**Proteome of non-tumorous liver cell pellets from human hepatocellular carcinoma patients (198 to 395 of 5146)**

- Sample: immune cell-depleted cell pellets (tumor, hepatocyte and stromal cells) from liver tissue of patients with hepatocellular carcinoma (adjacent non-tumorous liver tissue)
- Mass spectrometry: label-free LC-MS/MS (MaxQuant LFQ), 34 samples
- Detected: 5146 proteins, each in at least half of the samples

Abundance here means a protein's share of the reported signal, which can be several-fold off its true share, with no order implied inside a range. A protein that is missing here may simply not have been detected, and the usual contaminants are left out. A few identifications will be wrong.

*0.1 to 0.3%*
3-ketoacyl-CoA thiolase, peroxisomal (ACAA1); Medium-chain specific acyl-CoA dehydrogenase, mitochondrial (ACADM); Aconitate hydratase, mitochondrial (ACO2); Aldehyde dehydrogenase X, mitochondrial (ALDH1B1); Succinate-semialdehyde dehydrogenase, mitochondrial (ALDH5A1); Argininosuccinate lyase (ASL); Fumarate hydratase, mitochondrial (FH); Rab GDP dissociation inhibitor beta (GDI2).
3-hydroxyisobutyryl-CoA hydrolase, mitochondrial (HIBCH); 11-beta-hydroxysteroid dehydrogenase 1 (HSD11B1); Stress-70 protein, mitochondrial (HSPA9); Leucine-rich PPR motif-containing protein, mitochondrial (LRPPRC); Prohibitin 1 (PHB1); Peptidyl-prolyl cis-trans isomerase B (PPIB); DNA-dependent protein kinase catalytic subunit (PRKDC); Serine hydroxymethyltransferase, cytosolic (SHMT1).
Serine hydroxymethyltransferase, mitochondrial (SHMT2); Succinate--CoA ligase [GDP-forming] subunit beta, mitochondrial (SUCLG2).

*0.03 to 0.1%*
ATP-binding cassette sub-family D member 3 (ABCD3); Putative protein-lysine deacylase ABHD14B (ABHD14B); Acyl-CoA dehydrogenase family member 11 (ACAD11); Acyl-coenzyme A thioesterase 2, mitochondrial (ACOT2); Peroxisomal acyl-coenzyme A oxidase 1 (ACOX1); Peroxisomal acyl-coenzyme A oxidase 2 (ACOX2); Low molecular weight phosphotyrosine protein phosphatase (ACP1); Actin, aortic smooth muscle (ACTA2/ACTG2); Alpha-actinin-1 (ACTN1); Aminoacylase-1 (ACY1); Alcohol dehydrogenase class-3 (ADH5); Alcohol dehydrogenase 6 (ADH6); Guanidino acid hydrolase, mitochondrial (AGMAT); Adenosylhomocysteinase (AHCY); Apoptosis-inducing factor 1, mitochondrial (AIFM1); Adenylate kinase 2, mitochondrial (AK2); GTP:AMP phosphotransferase AK3, mitochondrial (AK3).
Adenylate kinase 4, mitochondrial (AK4); Aldo-keto reductase family 1 member C4 (AKR1C4); Aldo-keto reductase family 1 member D1 (AKR1D1); 2-aminomuconic semialdehyde dehydrogenase (ALDH8A1); Fructose-bisphosphate aldolase A (ALDOA); Serum amyloid P-component (APCS); Adipocyte plasma membrane-associated protein (APMAP); ATP synthase peripheral stalk subunit b, mitochondrial (ATP5PB); ATP synthase peripheral stalk subunit OSCP, mitochondrial (ATP5PO); Bile acid-CoA:amino acid N-acyltransferase (BAAT); Cullin-associated NEDD8-dissociated protein 1 (CAND1); Calnexin (CANX); Adenylyl cyclase-associated protein 1 (CAP1); Cocaine esterase (CES2); Complement factor H (CFH); Cofilin-1 (CFL1); Cytosolic non-specific dipeptidase (CNDP2).
Collagen alpha-2(VI) chain (COL6A2); Catechol O-methyltransferase (COMT); Coatomer subunit alpha (COPA); Cytochrome c oxidase subunit 4 isoform 1, mitochondrial (COX4I1); Carnitine O-acetyltransferase (CRAT); Lambda-crystallin homolog (CRYL1); Citrate synthase, mitochondrial (CS); Cystatin-B (CSTB); Cathepsin B (CTSB); NADH-cytochrome b5 reductase 3 (CYB5R3); Cytochrome P450 1A2 (CYP1A2); Sterol 26-hydroxylase, mitochondrial (CYP27A1); Cytochrome P450 2D6 (CYP2D6/CYP2D7); Cytochrome P450 4A11 (CYP4A11); Cytochrome P450 4F3 (CYP4F3); Dolichyl-diphosphooligosaccharide--protein glycosyltransferase 48 kDa subunit (DDOST); D-dopachrome decarboxylase (DDT/DDTL).
Spliceosome RNA helicase DDX39B (DDX39B); ATP-dependent RNA helicase A (DHX9); Dihydrolipoyl dehydrogenase, mitochondrial (DLD); Dihydrolipoyllysine-residue succinyltransferase component of 2-oxoglutarate dehydrogenase complex, mitochondrial (DLST); Dimethylglycine dehydrogenase, mitochondrial (DMGDH); Dihydropyrimidinase (DPYS); Cytoplasmic dynein 1 heavy chain 1 (DYNC1H1); Enoyl-CoA hydratase domain-containing protein 2, mitochondrial (ECHDC2); Enoyl-CoA delta isomerase 1, mitochondrial (ECI1); Enoyl-CoA delta isomerase 2 (ECI2); Elongation factor 1-gamma (EEF1G); Eukaryotic initiation factor 4A-I (EIF4A1); Eukaryotic translation initiation factor 5A-1 (EIF5A/EIF5AL1); Bifunctional epoxide hydrolase 2 (EPHX2); Fumarylacetoacetase (FAH); Fibrinogen beta chain (FGB); Filamin-B (FLNB).
Ferritin light chain (FTL); 1,4-alpha-glucan-branching enzyme (GBE1); Glycerol-3-phosphate dehydrogenase [NAD(+)], cytoplasmic (GPD1); Glutathione S-transferase A2 (GSTA2); Glutathione S-transferase kappa 1 (GSTK1); Glutathione S-transferase Mu 1 (GSTM1); Glycogen [starch] synthase, liver (GYS2); 3-hydroxyanthranilate 3,4-dioxygenase (HAAO); Homogentisate 1,2-dioxygenase (HGD); Heterogeneous nuclear ribonucleoproteins A2/B1 (HNRNPA2B1); Heterogeneous nuclear ribonucleoproteins C1/C2 (HNRNPC); Heterogeneous nuclear ribonucleoprotein K (HNRNPK); Heterogeneous nuclear ribonucleoprotein U (HNRNPU); Estradiol 17-beta-dehydrogenase 11 (HSD17B11); 17-beta-hydroxysteroid dehydrogenase type 6 (HSD17B6); Hydroxysteroid dehydrogenase-like protein 2 (HSDL2); Heat shock 70 kDa protein 1B (HSPA1B/HSPA1A).
Heat shock cognate 71 kDa protein (HSPA8); Heat shock protein beta-1 (HSPB1); 10 kDa heat shock protein, mitochondrial (HSPE1); Immunoglobulin kappa constant (IGKC); Ketohexokinase (KHK); Cytosol aminopeptidase (LAP3); Plastin-2 (LCP1); Galectin-1 (LGALS1); Vesicular integral-membrane protein VIP36 (LMAN2); Lon protease homolog, mitochondrial (LONP1); Amine oxidase [flavin-containing] A (MAOA); S-adenosylmethionine synthase isoform type-1 (MAT1A); Methylcrotonoyl-CoA carboxylase beta chain, mitochondrial (MCCC2); Malate dehydrogenase, cytoplasmic (MDH1); Microsomal glutathione S-transferase 1 (MGST1); Methylmalonyl-CoA mutase, mitochondrial (MMUT); Mitochondrial pyruvate carrier 2 (MPC2).
3-mercaptopyruvate sulfurtransferase (MPST); Cytochrome c oxidase subunit 2 (MT-CO2); Mitochondrial amidoxime reducing component 2 (MTARC2); Myosin light polypeptide 6 (MYL6); Unconventional myosin-Ib (MYO1B); Protein NipSnap homolog 1 (NIPSNAP1); Nucleoside diphosphate kinase B (NME2); Nicotinamide N-methyltransferase (NNMT); 2-oxoglutarate dehydrogenase complex component E1 (OGDH); Phenylalanine-4-hydroxylase (PAH); Parkinson disease protein 7 (PARK7); Phenazine biosynthesis-like domain-containing protein (PBLD); Propionyl-CoA carboxylase alpha chain, mitochondrial (PCCA); Prenylcysteine oxidase 1 (PCYOX1); Protein disulfide-isomerase A6 (PDIA6); Peroxisomal trans-2-enoyl-CoA reductase (PECR); Phosphoglycerate mutase 1 (PGAM1).
6-phosphogluconate dehydrogenase, decarboxylating (PGD); Membrane-associated progesterone receptor component 1 (PGRMC1); D-3-phosphoglycerate dehydrogenase (PHGDH); Peroxisomal sarcosine oxidase (PIPOX); Pyruvate kinase PKLR (PKLR); Pyruvate kinase PKM (PKM); Peroxiredoxin-5, mitochondrial (PRDX5); Proteasome activator complex subunit 2 (PSME2); Prostaglandin reductase 1 (PTGR1); Dihydropteridine reductase (QDPR); Small ribosomal subunit protein RACK1 (RACK1); Receptor expression-enhancing protein 6 (REEP6); Large ribosomal subunit protein uL16 (RPL10/RPL10L); Large ribosomal subunit protein eL20 (RPL18A); Large ribosomal subunit protein uL3 (RPL3); Large ribosomal subunit protein eL8 (RPL7A); Large ribosomal subunit protein uL10 (RPLP0).
Dolichyl-diphosphooligosaccharide--protein glycosyltransferase subunit 2 (RPN2); Small ribosomal subunit protein uS17 (RPS11); Small ribosomal subunit protein uS9 (RPS16); Small ribosomal subunit protein uS13 (RPS18); Small ribosomal subunit protein uS5 (RPS2); Small ribosomal subunit protein uS3 (RPS3); Small ribosomal subunit protein eS1 (RPS3A); Small ribosomal subunit protein eS4, X isoform (RPS4X); Small ribosomal subunit protein uS4 (RPS9); Reticulon-4 (RTN4); Protein S100-A8 (S100A8); Protein S100-A9 (S100A9); Succinate dehydrogenase [ubiquinone] iron-sulfur subunit, mitochondrial (SDHB); SEC14-like protein 2 (SEC14L2); Sideroflexin-1 (SFXN1); Tricarboxylate transport protein, mitochondrial (SLC25A1); Mitochondrial carnitine/acylcarnitine carrier protein (SLC25A20).
Long-chain fatty acid transport protein 2 (SLC27A2); Band 3 anion transport protein (SLC4A1); Staphylococcal nuclease domain-containing protein 1 (SND1); SPRY domain-containing protein 4 (SPRYD4); Stomatin (STOM); Succinate--CoA ligase [ADP/GDP-forming] subunit alpha, mitochondrial (SUCLG1); Transaldolase (TALDO1); Tudor domain-containing protein 7 (TDRD7); Transketolase (TKT); Talin-1 (TLN1); Thiol S-methyltransferase TMT1A (TMT1A); Tripeptidyl-peptidase 1 (TPP1); Thioredoxin (TXN); Thioredoxin reductase 2, mitochondrial (TXNRD2); Ubiquitin-like modifier-activating enzyme 1 (UBA1); UDP-glucose 6-dehydrogenase (UGDH); UDP-glucuronosyltransferase 1A4 (UGT1A4).
UDP-glucuronosyltransferase 1A6 (UGT1A6); UDP-glucuronosyltransferase 2B4 (UGT2B4); Beta-ureidopropionase (UPB1); Cytochrome b-c1 complex subunit 1, mitochondrial (UQCRC1); Cytochrome b-c1 complex subunit 2, mitochondrial (UQCRC2); Transitional endoplasmic reticulum ATPase (VCP); Non-selective voltage-gated ion channel VDAC2 (VDAC2); Vitronectin (VTN); X-ray repair cross-complementing protein 5 (XRCC5); 14-3-3 protein zeta/delta (YWHAZ).